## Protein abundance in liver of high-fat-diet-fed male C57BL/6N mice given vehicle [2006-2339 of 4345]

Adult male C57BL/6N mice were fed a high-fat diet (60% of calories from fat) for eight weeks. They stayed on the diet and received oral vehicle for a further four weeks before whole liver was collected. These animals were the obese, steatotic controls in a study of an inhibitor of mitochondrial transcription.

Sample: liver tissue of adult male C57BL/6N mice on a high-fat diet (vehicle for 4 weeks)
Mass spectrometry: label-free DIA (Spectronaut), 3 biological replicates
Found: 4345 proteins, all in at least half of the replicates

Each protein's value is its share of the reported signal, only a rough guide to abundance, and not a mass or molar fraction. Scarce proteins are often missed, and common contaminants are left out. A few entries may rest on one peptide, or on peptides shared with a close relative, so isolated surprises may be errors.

Rank	Gene name	Protein id	Name	Amount (ppm)
2006	Rala	P63321	Ras-related protein Ral-A	36
2007	Map2k1	P31938	Dual specificity mitogen-activated protein kinase kinase 1	36
2008	Rbm25	B2RY56	RNA-binding protein 25	36
2009	Ero1a	Q8R180	ERO1-like protein alpha	36
2010	Thtpa	Q8JZL3	Thiamine-triphosphatase	36
2011	Puf60	Q3UEB3	Poly(U)-binding-splicing factor PUF60	36
2012	Myh10	Q61879	Myosin-10	36
2013	Atp6v1g1	Q9CR51	V-type proton ATPase subunit G 1	36
2014	Ptcd3	Q14C51	Small ribosomal subunit protein mS39	36
2015	Cdipt	Q8VDP6	CDP-diacylglycerol--inositol 3-phosphatidyltransferase	36
2016	Fbxo22	Q78JE5	F-box only protein 22	36
2017	Tapbp	Q9R233	Tapasin	36
2018	Maip1	Q8BHE8	m-AAA protease-interacting protein 1, mitochondrial	36
2019	Metap1	Q8BP48	Methionine aminopeptidase 1	36
2020	Lrrc47	Q505F5	Leucine-rich repeat-containing protein 47	36
2021	Pir	Q9D711	Pirin	36
2022	Anp32e	P97822	Acidic leucine-rich nuclear phosphoprotein 32 family member E	36
2023	Dynlrb1	P62627	Dynein light chain roadblock-type 1	36
2024	QNG1	G3X8U3	Queuosine 5'-phosphate N-glycosylase/hydrolase	36
2025	Aldoc	P05063	Fructose-bisphosphate aldolase C	36
2026	Gar1	Q9CY66	H/ACA ribonucleoprotein complex subunit 1	36
2027	Clpb	Q60649	Mitochondrial disaggregase	36
2028	Man1a1	P45700	Mannosyl-oligosaccharide 1,2-alpha-mannosidase IA	36
2029	Cmah	Q61419	Cytidine monophosphate-N-acetylneuraminic acid hydroxylase	36
2030	Rnaset2a/Rnaset2b	C0HKG5	Ribonuclease T2-A	36
2031	Nudt21	Q9CQF3	Cleavage and polyadenylation specificity factor subunit 5	36
2032	Q9CYS6	Q9CYS6	Uncharacterized protein C2orf72 homolog	36
2033	Rbp1	Q00915	Retinol-binding protein 1	35
2034	Atp6v1e1	P50518	V-type proton ATPase subunit E 1	35
2035	Tpm2	P58774	Tropomyosin beta chain	35
2036	Hic2	Q9JLZ6	Hypermethylated in cancer 2 protein	35
2037	Jup	Q02257	Junction plakoglobin	35
2038	Pak2	Q8CIN4	Serine/threonine-protein kinase PAK 2	35
2039	Mgst3	Q9CPU4	Glutathione S-transferase 3, mitochondrial	35
2040	Hdhd5	Q91WM2	Haloacid dehalogenase-like hydrolase domain-containing 5	35
2041	Fam234a	Q8C0Z1	Protein FAM234A	35
2042	Rhot1	Q8BG51	Mitochondrial Rho GTPase 1	35
2043	Nrdc	Q8BHG1	Nardilysin	35
2044	Cd38	P56528	ADP-ribosyl cyclase/cyclic ADP-ribose hydrolase 1	35
2045	Snx6	Q6P8X1	Sorting nexin-6	35
2046	Mmaa	Q8C7H1	Methylmalonic aciduria type A homolog, mitochondrial	35
2047	Itga1	Q3V3R4	Integrin alpha-1	35
2048	Parva	Q9EPC1	Alpha-parvin	35
2049	Lmf1	Q3U3R4	Lipase maturation factor 1	35
2050	Selenof	Q9ERR7	Selenoprotein F	35
2051	Prkar1a	Q9DBC7	cAMP-dependent protein kinase type I-alpha regulatory subunit	35
2052	Fkbp11	Q9D1M7	Peptidyl-prolyl cis-trans isomerase FKBP11	35
2053	Vmp1	Q99KU0	Vacuole membrane protein 1	35
2054	Pabpc4	Q6PHQ9	Polyadenylate-binding protein	35
2055	Rex1bd	Q9CYZ6	Required for excision 1-B domain-containing protein	35
2056	Ptpn6	P29351	Tyrosine-protein phosphatase non-receptor type 6	35
2057	Abcb4	P21440	Phosphatidylcholine translocator ABCB4	35
2058	Nup93	Q8BJ71	Nuclear pore complex protein Nup93	35
2059	Snrpa1	P57784	U2 small nuclear ribonucleoprotein A'	35
2060	Sf3b3	Q921M3	Splicing factor 3B subunit 3	35
2061	Pdcd5	P56812	Programmed cell death protein 5	35
2062	Txlng	Q8BHN1	Gamma-taxilin	35
2063	Lsm3	P62311	U6 snRNA-associated Sm-like protein LSm3	35
2064	Cbx3	P23198	Chromobox protein homolog 3	35
2065	Supt16h	Q920B9	FACT complex subunit SPT16	35
2066	Dgat1	Q9Z2A7	Diacylglycerol O-acyltransferase 1	35
2067	Gnb1	P62874	Guanine nucleotide-binding protein G(I)/G(S)/G(T) subunit beta-1	34
2068	Prkab1	Q9R078	5'-AMP-activated protein kinase subunit beta-1	34
2069	Larp1	Q6ZQ58	La-related protein 1	34
2070	Acyp1	P56376	Acylphosphatase-1	34
2071	Memo1	Q91VH6	Protein MEMO1	34
2072	Mrps16	Q9CPX7	Small ribosomal subunit protein bS16m	34
2073	Mat2b	Q99LB6	Methionine adenosyltransferase 2 subunit beta	34
2074	Gucy2g	Q6TL19	Guanylate cyclase 2G	34
2075	Mrps23	Q8VE22	Small ribosomal subunit protein mS23	34
2076	Sf3a3	Q9D554	Splicing factor 3A subunit 3	34
2077	Naa15	G3X8Y3	N(alpha)-acetyltransferase 15, NatA auxiliary subunit	34
2078	Hmgb3	O54879	High mobility group protein B3	34
2079	Snx5	Q9D8U8	Sorting nexin-5	34
2080	Napg	Q9CWZ7	Gamma-soluble NSF attachment protein	34
2081	Pam16	Q9CQV1	Mitochondrial import inner membrane translocase subunit TIM16	34
2082	Cabp1	Q9JLK7	Calcium-binding protein 1	34
2083	Pxmp4	Q9JJW0	Peroxisomal membrane protein 4	34
2084	Kpna3	O35344	Importin subunit alpha-4	34
2085	Sorbs1	E9QNA7	Sorbin and SH3 domain containing 1	34
2086	Dek	Q7TNV0	Protein DEK	34
2087	Spryd4	Q91WK1	SPRY domain-containing protein 4	34
2088	Nif3l1	Q9EQ80	NIF3-like protein 1	34
2089	Mrpl16	Q99N93	Large ribosomal subunit protein uL16m	34
2090	Tbcel	Q8C5W3	Tubulin-specific chaperone cofactor E-like protein	34
2091	Afdn	Q9QZQ1	Afadin	34
2092	Gnai3	Q9DC51	Guanine nucleotide-binding protein G(i) subunit alpha-3	33
2093	Rnf214	Q8BFU3	RING finger protein 214	33
2094	Ermp1	Q3UVK0	Endoplasmic reticulum metallopeptidase 1	33
2095	Srp9	P49962	Signal recognition particle 9 kDa protein	33
2096	Eif3m	Q99JX4	Eukaryotic translation initiation factor 3 subunit M	33
2097	Hsd17b7	O88736	3-keto-steroid reductase/17-beta-hydroxysteroid dehydrogenase 7	33
2098	Chp1	P61022	Calcineurin B homologous protein 1	33
2099	Timm21	Q8CCM6	Mitochondrial import inner membrane translocase subunit Tim21	33
2100	Gmppa	Q922H4	Mannose-1-phosphate guanylyltransferase regulatory subunit alpha	33
2101	Taok3	Q8BYC6	Serine/threonine-protein kinase TAO3	33
2102	Tsfm	Q9CZR8	Elongation factor Ts, mitochondrial	33
2103	Zc3hav1	D3Z5I1		33
2104	Srp14	P16254	Signal recognition particle 14 kDa protein	33
2105	Casp3	P70677	Caspase-3	33
2106	Apoa5	Q8C7G5	Apolipoprotein A-V	33
2107	Ca8	P28651	Carbonic anhydrase-related protein	33
2108	Casp8	O89110	Caspase-8	33
2109	Srp19	G5E8T3	Signal recognition particle 19 kDa protein	33
2110	Cyp4b1	Q64462	Cytochrome P450 4B1	33
2111	Dync1li1	Q8R1Q8	Cytoplasmic dynein 1 light intermediate chain 1	33
2112	Uchl5	Q9WUP7	Ubiquitin carboxyl-terminal hydrolase isozyme L5	33
2113	Znf207	Q9JMD0	BUB3-interacting and GLEBS motif-containing protein ZNF207	33
2114	Sf3b1	Q99NB9	Splicing factor 3B subunit 1	33
2115	Sugt1	Q9CX34	Protein SGT1 homolog	33
2116	Dnajc19	Q9CQV7	Mitochondrial import inner membrane translocase subunit TIM14	33
2117	Surf1	P09925	Surfeit locus protein 1	33
2118	Dkc1	Q9ESX5	H/ACA ribonucleoprotein complex subunit DKC1	33
2119	Chmp3	Q9CQ10	Charged multivesicular body protein 3	33
2120	Ces2g	E9PV38	Carboxylic ester hydrolase	33
2121	Ckb	Q04447	Creatine kinase B-type	32
2122	Mbnl2/Mbnl1	Q8C181	Muscleblind-like protein 2	32
2123	Ighg1	A0A075B5P4	Immunoglobulin heavy constant gamma 1 (G1m marker)	32
2124	Mvk	Q9R008	Mevalonate kinase	32
2125	Ndufaf2	Q59J78	NADH dehydrogenase [ubiquinone] 1 alpha subcomplex assembly factor 2	32
2126	Mbl1	P39039	Mannose-binding protein A	32
2127	Tram1	Q91V04	Translocating chain-associated membrane protein 1	32
2128	Srr	Q9QZX7	Serine racemase	32
2129	Cops2	P61202	COP9 signalosome complex subunit 2	32
2130	Slirp	Q9D8T7	SRA stem-loop-interacting RNA-binding protein, mitochondrial	32
2131	Nceh1	Q8BLF1	Neutral cholesterol ester hydrolase 1	32
2132	Emilin1	Q99K41	EMILIN-1	32
2133	Creld2	Q9CYA0	Protein disulfide isomerase Creld2	32
2134	Eif1a	Q60872	Eukaryotic translation initiation factor 1A	32
2135	Hspa4l	P48722	Heat shock 70 kDa protein 4L	32
2136	Tiprl	Q8BH58	TIP41-like protein	32
2137	Mprip	Q5SWZ5	Myosin phosphatase Rho-interacting protein	32
2138	Aimp2	Q8R010	Aminoacyl tRNA synthase complex-interacting multifunctional protein 2	32
2139	Crk	Q64010	Adapter molecule crk	32
2140	Purb	O35295	Transcriptional regulator protein Pur-beta	32
2141	Actr1a	P61164	Alpha-centractin	32
2142	Retsat	Q64FW2	All-trans-retinol 13,14-reductase	32
2143	Bri3bp	Q8BXV2	BRI3-binding protein	32
2144	Lmbrd1	Q8K0B2	Lysosomal cobalamin transport escort protein LMBD1	31
2145	Mrrf	Q9D6S7	Ribosome-recycling factor, mitochondrial	31
2146	Fkbp5	Q64378	Peptidyl-prolyl cis-trans isomerase FKBP5	31
2147	Als2	Q920R0	Alsin	31
2148	Drg2	Q9QXB9	Developmentally-regulated GTP-binding protein 2	31
2149	Psmb9	A0A0R4J256	Proteasome subunit beta	31
2150	Tmem11	Q8BK08	Transmembrane protein 11, mitochondrial	31
2151	Sco1	Q5SUC9	Protein SCO1 homolog, mitochondrial	31
2152	Uba2	Q9Z1F9	SUMO-activating enzyme subunit 2	31
2153	Sf3b4	Q8QZY9	Splicing factor 3B subunit 4	31
2154	Acin1	Q9JIX8	Apoptotic chromatin condensation inducer in the nucleus	31
2155	Atxn2	O70305	Ataxin-2	31
2156	Ccar1	Q8CH18	Cell division cycle and apoptosis regulator protein 1	31
2157	Mybbp1a	Q7TPV4	Myb-binding protein 1A	31
2158	Mrps27	Q8BK72	Small ribosomal subunit protein mS27	31
2159	Lgals3bp	F6VRP8	Lectin, galactoside-binding, soluble, 3 binding protein	31
2160	Yipf5	Q9EQQ2	Protein YIPF5	31
2161	Thumpd1	Q99J36	THUMP domain-containing protein 1	31
2162	Cops7a	Q9CZ04	COP9 signalosome complex subunit 7a	31
2163	Htatip2	Q9Z2G9	Protein HTATIP2	31
2164	Srrt	Q99MR6	Serrate RNA effector molecule homolog	31
2165	Tstd1	E9PY03	Thiosulfate sulfurtransferase (rhodanese)-like domain containing 1	31
2166	Rigi	Q6Q899	Antiviral innate immune response receptor RIG-I	31
2167	Nsdhl	Q9R1J0	Sterol-4-alpha-carboxylate 3-dehydrogenase, decarboxylating	31
2168	Cul4a	Q3TCH7	Cullin-4A	31
2169	Psmb10	O35955	Proteasome subunit beta type-10	31
2170	Nudt5	Q9JKX6	ADP-sugar pyrophosphatase	31
2171	Ptpmt1	Q66GT5	Phosphatidylglycerophosphatase and protein-tyrosine phosphatase 1	30
2172	Rangap1	P46061	Ran GTPase-activating protein 1	30
2173	Htra2	Q9JIY5	Serine protease HTRA2, mitochondrial	30
2174	Pef1	Q8BFY6	Peflin	30
2175	Osbpl1a	Q91XL9	Oxysterol-binding protein-related protein 1	30
2176	Tbcb	Q9D1E6	Tubulin-folding cofactor B	30
2177	Adcy3	Q8VHH7	Adenylate cyclase type 3	30
2178	Nolc1	E9Q5C9	Nucleolar and coiled-body phosphoprotein 1	30
2179	Tial1	P70318	Nucleolysin TIAR	30
2180	Apoc4	Q61268	Apolipoprotein C-IV	30
2181	Cops5	O35864	COP9 signalosome complex subunit 5	30
2182	Cpsf6	Q6NVF9	Cleavage and polyadenylation specificity factor subunit 6	30
2183	Pfdn2	O70591	Prefoldin subunit 2	30
2184	Snrpb2	Q9CQI7	U2 small nuclear ribonucleoprotein B''	30
2185	Hpcal1	P62748	Hippocalcin-like protein 1	30
2186	Mrpl45	Q9D0Q7	Large ribosomal subunit protein mL45	30
2187	Mrps28	Q9CY16	Small ribosomal subunit protein bS1m	30
2188	Clptm1	Q8VBZ3	Putative lipid scramblase CLPTM1	30
2189	Crip1	P63254	Cysteine-rich protein 1	30
2190	Paqr9	Q6TCG2	Membrane progesterone receptor epsilon	30
2191	Ubac2	Q8R1K1	Ubiquitin-associated domain-containing protein 2	30
2192	Nfia	Q02780	Nuclear factor 1 A-type	30
2193	Fam210b	Q9D8B6	Protein FAM210B, mitochondrial	30
2194	Plxnb2	B2RXS4	Plexin-B2	30
2195	Ddx21	Q9JIK5	Nucleolar RNA helicase 2	30
2196	Etfrf1	Q91V16	Electron transfer flavoprotein regulatory factor 1	30
2197	Lcat	P16301	Phosphatidylcholine-sterol acyltransferase	30
2198	Nmral1	Q8K2T1	NmrA-like family domain-containing protein 1	30
2199	Bub3	Q9WVA3	Mitotic checkpoint protein BUB3	30
2200	Ppme1	Q8BVQ5	Protein phosphatase methylesterase 1	30
2201	Ist1	Q9CX00	IST1 homolog	30
2202	Acp5	Q05117	Tartrate-resistant acid phosphatase type 5	30
2203	Hcfc1	Q61191	Host cell factor 1	29
2204	Rab43	Q8CG50	Ras-related protein Rab-43	29
2205	Eps15	P42567	Epidermal growth factor receptor substrate 15	29
2206	Cmc1	Q9CPZ8	COX assembly mitochondrial protein homolog	29
2207	Maoa	Q64133	Amine oxidase [flavin-containing] A	29
2208	Ecm1	Q61508	Extracellular matrix protein 1	29
2209	Romo1	P60603	Reactive oxygen species modulator 1	29
2210	Tspo	P50637	Translocator protein	29
2211	Chordc1	Q9D1P4	Cysteine and histidine-rich domain-containing protein 1	29
2212	Ubl5	Q9EPV8	Ubiquitin-like protein 5	29
2213	Cyp2c68	K7N6C2	Cytochrome P450, family 2, subfamily c, polypeptide 68	29
2214	Mdp1	Q9D967	Magnesium-dependent phosphatase 1	29
2215	Pcmtd1	P59913	Protein-L-isoaspartate O-methyltransferase domain-containing protein 1	29
2216	Tlcd4	Q8CGF5	TLC domain-containing protein 4	29
2217	Map2k3	O09110	Dual specificity mitogen-activated protein kinase kinase 3	29
2218	Pts	Q9R1Z7	6-pyruvoyl tetrahydrobiopterin synthase	29
2219	Akap1	O08715	A-kinase anchor protein 1, mitochondrial	29
2220	Rbx1	P62878	E3 ubiquitin-protein ligase RBX1	29
2221	Gpld1	Q8VCU2	Phosphatidylinositol-glycan-specific phospholipase D	29
2222	Nln	Q91YP2	Neurolysin, mitochondrial	29
2223	Hexb	P20060	Beta-hexosaminidase subunit beta	29
2224	Sap18	O55128	Histone deacetylase complex subunit SAP18	29
2225	Tmx2	Q9D710	Thioredoxin-related transmembrane protein 2	29
2226	Mrpl24	Q9CQ06	Large ribosomal subunit protein uL24m	29
2227	Isg15	Q64339	Ubiquitin-like protein ISG15	29
2228	Mrps15	Q9DC71	Small ribosomal subunit protein uS15m	29
2229	Sult1c2	Q9D939	Sulfotransferase 1C2	29
2230	Bche	Q03311	Cholinesterase	29
2231	Rbm3	O89086	RNA-binding protein 3	29
2232	Rab21	P35282	Ras-related protein Rab-21	29
2233	Nmi	O35309	N-myc-interactor	29
2234	Snrnp70	Q62376	U1 small nuclear ribonucleoprotein 70 kDa	28
2235	Sf1	Q64213	Splicing factor 1	28
2236	Numb	Q9QZS3	Protein numb homolog	28
2237	Pafah1b1	P63005	Platelet-activating factor acetylhydrolase IB subunit beta	28
2238	Lyrm4	Q8K215	LYR motif-containing protein 4	28
2239	Snrpf	P62307	Small nuclear ribonucleoprotein F	28
2240	Arhgdib	Q61599	Rho GDP-dissociation inhibitor 2	28
2241	Supv3l1	Q80YD1	ATP-dependent RNA helicase SUPV3L1, mitochondrial	28
2242	Cacybp	Q9CXW3	Calcyclin-binding protein	28
2243	Celf1	P28659	CUGBP Elav-like family member 1	28
2244	F11r	O88792	Junctional adhesion molecule A	28
2245	Rcc1	Q8VE37	Regulator of chromosome condensation	28
2246	Agk	Q9ESW4	Acylglycerol kinase, mitochondrial	28
2247	Palmd	Q9JHU2	Palmdelphin	28
2248	Slc25a25	A2ASZ8	Mitochondrial adenyl nucleotide antiporter SLC25A25	28
2249	Cmpk2	Q3U5Q7	UMP-CMP kinase 2, mitochondrial	28
2250	Lpgat1	Q91YX5	Acyl-CoA:lysophosphatidylglycerol acyltransferase 1	28
2251	Smap2	Q7TN29	Stromal membrane-associated protein 2	28
2252	Sc5d	O88822	Lathosterol oxidase	28
2253	Cnpy3	Q9DAU1	Protein canopy homolog 3	28
2254	Cbx1	P83917	Chromobox protein homolog 1	28
2255	Rras	P10833	Ras-related protein R-Ras	28
2256	Sdc1	P18828	Syndecan-1	28
2257	Pgm2	Q7TSV4	Phosphopentomutase	28
2258	Lss	Q8BLN5	Lanosterol synthase	28
2259	Mrpl34	Q99N91	Large ribosomal subunit protein bL34m	28
2260	Nudt8	Q9CR24	Mitochondrial coenzyme A diphosphatase NUDT8	28
2261	Dhrs11	Q3U0B3	Dehydrogenase/reductase SDR family member 11	28
2262	Mtap	Q9CQ65	S-methyl-5'-thioadenosine phosphorylase	28
2263	Minar2	Q8C4X7	Major intrinsically disordered NOTCH2-binding receptor 1-like homolog	28
2264	Ube2h	P62257	Ubiquitin-conjugating enzyme E2 H	28
2265	Cd2ap	Q9JLQ0	CD2-associated protein	28
2266	Dazap1	Q9JII5	DAZ-associated protein 1	28
2267	Mecp2	Q9Z2D6	Methyl-CpG-binding protein 2	28
2268	Larp4	Q8BWW4	La-related protein 4	28
2269	Ppp6r3	Q922D4	Serine/threonine-protein phosphatase 6 regulatory subunit 3	28
2270	Lyn	P25911	Tyrosine-protein kinase Lyn	28
2271	Ppil1	Q9D0W5	Peptidyl-prolyl cis-trans isomerase-like 1	28
2272	Api5	O35841	Apoptosis inhibitor 5	28
2273	Clcc1	Q99LI2	Chloride channel CLIC-like protein 1	28
2274	Diablo	Q9JIQ3	Diablo IAP-binding mitochondrial protein	28
2275	Dcaf11	Q91VU6	DDB1- and CUL4-associated factor 11	28
2276	Tpd52	Q62393	Tumor protein D52	28
2277	Cideb	O70303	Lipid transferase CIDEB	28
2278	Dnajb12	Q9QYI4	DnaJ homolog subfamily B member 12	28
2279	Stim1	P70302	Stromal interaction molecule 1	28
2280	Coa7	Q921H9	Cytochrome c oxidase assembly factor 7	27
2281	Trappc3	O55013	Trafficking protein particle complex subunit 3	27
2282	Dap3	Q9ER88	Small ribosomal subunit protein mS29	27
2283	Myh11	O08638	Myosin-11	27
2284	Tbl2	Q9R099	Transducin beta-like protein 2	27
2285	Top1	Q04750	DNA topoisomerase 1	27
2286	Slc33a1	Q99J27	Acetyl-coenzyme A transporter 1	27
2287	Tspan9	Q8BJU2	Tetraspanin-9	27
2288	Tinagl1	Q99JR5	Tubulointerstitial nephritis antigen-like	27
2289	Igtp	Q9DCE9	Immunity-related GTPase family M protein 3	27
2290	Lamtor5	Q9D1L9	Ragulator complex protein LAMTOR5	27
2291	Cryl1	Q99KP3	Lambda-crystallin homolog	27
2292	Stard4	Q80SX0	StAR-related lipid transfer protein 4	27
2293	Bid	P70444	BH3-interacting domain death agonist	27
2294	Adss1	P28650	Adenylosuccinate synthetase isozyme 1	27
2295	Stat3	P42227	Signal transducer and activator of transcription 3	27
2296	Dhrs3	O88876	Short-chain dehydrogenase/reductase 3	27
2297	Ces2c	Q91WG0	Acylcarnitine hydrolase	27
2298	Ap3b1	Q9Z1T1	AP-3 complex subunit beta-1	27
2299	H1-2	P15864	Histone H1.2	27
2300	Csrp3	P50462	Cysteine and glycine-rich protein 3	27
2301	Myo18a	Q9JMH9	Unconventional myosin-XVIIIa	27
2302	Ruvbl2	Q9WTM5	RuvB-like 2	27
2303	Mrps5	Q99N87	Small ribosomal subunit protein uS5m	27
2304	Ecpas	Q6PDI5	Proteasome adapter and scaffold protein ECM29	27
2305	Micos10	Q7TNS2	MICOS complex subunit Mic10	27
2306	Ctsl	P06797	Procathepsin L	27
2307	Pcnp	Q6P8I4	PEST proteolytic signal-containing nuclear protein	27
2308	Smu1	Q3UKJ7	WD40 repeat-containing protein SMU1	27
2309	Prpf8	Q99PV0	Pre-mRNA-processing-splicing factor 8	27
2310	Flnc	Q8VHX6	Filamin-C	27
2311	Srsf4	Q8VE97	Serine/arginine-rich splicing factor 4	27
2312	Gm56451	A0A338P6I9	Predicted gene, 56451	27
2313	Paip1	Q8VE62	Polyadenylate-binding protein-interacting protein 1	27
2314	Xpnpep3	B7ZMP1	Xaa-Pro aminopeptidase 3	27
2315	Mrpl50	Q8VDT9	Large ribosomal subunit protein mL50	27
2316	Commd9	Q8K2Q0	COMM domain-containing protein 9	26
2317	Bag6	Q9Z1R2	Large proline-rich protein BAG6	26
2318	Stau1	A2A5R8	Double-stranded RNA-binding protein Staufen homolog 1	26
2319	Ipo7	Q9EPL8	Importin-7	26
2320	Slc25a16	Q8C0K5	Solute carrier family 25 member 16	26
2321	Tha1	Q6XPS7	L-threonine aldolase	26
2322	Gstp3	F6RWR5	Glutathione S-transferase	26
2323	Ppp1cb	P62141	Serine/threonine-protein phosphatase PP1-beta catalytic subunit	26
2324	Ubap2l	Q80X50	Ubiquitin-associated protein 2-like	26
2325	Tmem97	Q8VD00	Sigma intracellular receptor 2	26
2326	Etnk2	A7MCT6	Ethanolamine kinase 2	26
2327	Atp6v1h	Q8BVE3	V-type proton ATPase subunit H	26
2328	Snx1	Q9WV80	Sorting nexin-1	26
2329	Mrpl38	Q8K2M0	Large ribosomal subunit protein mL38	26
2330	Isoc2b	Q9DCC7	Isochorismatase domain-containing protein 2B	26
2331	Nipsnap2	O55126	Protein NipSnap homolog 2	26
2332	Smim20	D3Z7Q2	Small integral membrane protein 20	26
2333	Abraxas2	Q3TCJ1	BRISC complex subunit Abraxas 2	26
2334	Pex3	Q9QXY9	Peroxisomal biogenesis factor 3	26
2335	Hnrnpr	Q8VHM5	Heterogeneous nuclear ribonucleoprotein Q	26
2336	Cul2	Q9D4H8	Cullin-2	26
2337	Cog1	Q9Z160	Conserved oligomeric Golgi complex subunit 1	26
2338	Commd2	Q8BXC6	COMM domain-containing protein 2	26
2339	Reep5	G3X8R0	Receptor expression-enhancing protein	26